Macaca fascicularis KIAA1549L (KIAA1549 like)

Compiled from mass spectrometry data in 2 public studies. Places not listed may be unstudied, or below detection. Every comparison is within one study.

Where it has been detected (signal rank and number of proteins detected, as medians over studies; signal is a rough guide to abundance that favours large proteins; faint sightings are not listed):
cerebral cortex | rank 1600 of 5300 (1 study)
spinal cord | rank 3400 of 5200 (1 study)

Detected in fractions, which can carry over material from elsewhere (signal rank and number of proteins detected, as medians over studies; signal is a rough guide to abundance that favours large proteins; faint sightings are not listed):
cerebral cortex, synaptosomes | rank 1300 of 7900 (1 study)